Title: Phosphorylation sites in human U937 cells after 3 h of TNF versus vehicle

U937 is a human monocytic lymphoma line used as a model of myeloid cells. Here mock-edited control clones were stimulated with the cytokine tumour necrosis factor (TNF) for three hours and compared with cells given the DMSO vehicle. Phosphopeptides were enriched on titanium dioxide beads and quantified by label-free mass spectrometry. TNF acts through its receptor TNFR1 to activate NF-κB and MAP kinase signalling, and under some conditions it triggers caspase-dependent apoptosis.

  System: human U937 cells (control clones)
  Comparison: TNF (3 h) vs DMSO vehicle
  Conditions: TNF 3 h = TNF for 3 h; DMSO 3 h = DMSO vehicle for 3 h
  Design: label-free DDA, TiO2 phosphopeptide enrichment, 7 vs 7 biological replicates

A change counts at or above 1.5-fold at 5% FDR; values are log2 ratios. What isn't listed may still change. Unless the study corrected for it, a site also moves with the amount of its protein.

Of 10645 phosphorylation sites tested, 44 were higher and none lower in “TNF 3 h” than in “DMSO 3 h”.

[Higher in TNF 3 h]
  HP1BP3 S6, Heterochromatin protein 1-binding protein 3 [Q5SSJ5] | +4.5
  PPP1R12A S336, Protein phosphatase 1 regulatory subunit 12A [O14974] | +3.2
  HMGA1 S2, High mobility group protein HMG-I/HMG-Y [P17096] | +3.1
  KHSRP S274, Far upstream element-binding protein 2 [Q92945] | +3.0
  DEK S4, Protein DEK [P35659] | +2.8
  XIAP S406, E3 ubiquitin-protein ligase XIAP [P98170] | +2.5
  IMMT S388, MICOS complex subunit MIC60 [Q16891] | +2.5
  EHMT2 S40, Histone-lysine N-methyltransferase EHMT2 [Q96KQ7] | +2.4
  SF3A3 S295, Splicing factor 3A subunit 3 [Q12874] | +2.4
  TMPO S354, Lamina-associated polypeptide 2, isoform alpha [P42166] | +2.2
  XAB2 S851, Pre-mRNA-splicing factor SYF1 [Q9HCS7] | +2.2
  CHAMP1 S462, Chromosome alignment-maintaining phosphoprotein 1 [Q96JM3] | +2.2
  HDGF S239, Hepatoma-derived growth factor [P51858] | +2.1
  SNAP23 S34, Synaptosomal-associated protein 23 [O00161] | +2.1
  METTL16 S419, RNA N(6)-adenosine-methyltransferase METTL16 [Q86W50] | +2.0
  RNF2 S143, E3 ubiquitin-protein ligase RING2 [Q99496] | +2.0
  RRS1 S5, Ribosome biogenesis regulatory protein homolog [Q15050] | +2.0
  DPF2 S118, Zinc finger protein ubi-d4 [Q92785] | +2.0
  MKI67 S1098, Proliferation marker protein Ki-67 [P46013] | +1.9
  PRAM1 S25, PML-RARA-regulated adapter molecule 1 [Q96QH2] | +1.8
  HMGA1 S9, High mobility group protein HMG-I/HMG-Y [P17096] | +1.8
  ZC3HC1 S329, Zinc finger C3HC-type protein 1 [Q86WB0] | +1.8
  SNW1 S14, SNW domain-containing protein 1 [Q13573] | +1.8
  EIF5B S190, Eukaryotic translation initiation factor 5B [O60841] | +1.8
  MARCKSL1 S151, MARCKS-related protein [P49006] | +1.8
  HTT S1874, Huntingtin [P42858] | +1.7
  TIPRL S265, TIP41-like protein [O75663] | +1.7
  MFAP1 S94, Microfibrillar-associated protein 1 [P55081] | +1.7
  HOMER3 T243, Homer protein homolog 3 [Q9NSC5] | +1.7
  SLC2A1 S490, Solute carrier family 2, facilitated glucose transporter member 1 [P11166] | +1.6
  PRKDC T2638, DNA-dependent protein kinase catalytic subunit [P78527] | +1.6
  NUMA1 S395, Nuclear mitotic apparatus protein 1 [Q14980] | +1.6
  OARD1 S4, ADP-ribose glycohydrolase OARD1 [Q9Y530] | +1.6
  CCDC124 S141, Coiled-coil domain-containing protein 124 [Q96CT7] | +1.6
  MECP2 S149, Methyl-CpG-binding protein 2 [P51608] | +1.5
  MYO9B S1267, Unconventional myosin-IXb [Q13459] | +1.5
  RFC1 S190, Replication factor C subunit 1 [P35251] | +1.4
  EPS15L1 S377, Epidermal growth factor receptor substrate 15-like 1 [Q9UBC2] | +1.3
  STX7 S131, Syntaxin-7 [O15400] | +1.3
  RPAP3 S481, RNA polymerase II-associated protein 3 [Q9H6T3] | +1.2
  RBBP4 S110, Histone-binding protein RBBP4 [Q09028] | +0.8

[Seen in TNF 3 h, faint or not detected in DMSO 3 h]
  APOOL S203, MICOS complex subunit MIC27 [Q6UXV4] | 7/7 replicates
  H1-5 T4, Histone H1.5 [P16401] | 6/7 replicates
  COX17 S14, Cytochrome c oxidase copper chaperone [Q14061] | 6/7 replicates

Most of the increased sites sit on chromatin and nuclear proteins, including HP1BP3, HMGA1, DEK, EHMT2 and histone H1.5, or on splicing factors such as SF3A3, XAB2 and SNW1. XIAP S406 is also among them, a site the study links to caspase activation. This suggests that part of the 3-hour TNF response in these cells reflects the onset of apoptotic signalling, not only classical NF-κB activation.